== brkA – BrkA autotransporter, Bordetella pertussis ==

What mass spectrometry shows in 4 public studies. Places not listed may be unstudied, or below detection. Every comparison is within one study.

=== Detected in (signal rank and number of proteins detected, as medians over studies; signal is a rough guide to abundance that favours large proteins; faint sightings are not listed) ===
  cultured cells: #23 of 1500 (4 studies, 5 to 76)

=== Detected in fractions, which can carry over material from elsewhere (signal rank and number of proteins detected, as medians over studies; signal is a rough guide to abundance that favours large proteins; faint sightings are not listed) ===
  cultured cells, culture medium: #16 of 710 (1 study)

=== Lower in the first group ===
  JN1 rplN 5'-UTR mutant vs wild type — Bordetella pertussis Tohama I bacterial cells grown in Stainer-Scholte medium — 2.5-fold (n=3)
  JN1 rplN 5'-UTR mutant vs wild type — TCA-precipitated culture supernatant of Bordetella pertussis Tohama I grown in Stainer-Scholte medium — 5-fold (n=3)
  50 mM MgSO4 modulating conditions vs non-modulating conditions, in wild type — Bordetella pertussis Tohama I cells grown in Stainer-Scholte medium — 4.6-fold (n=5)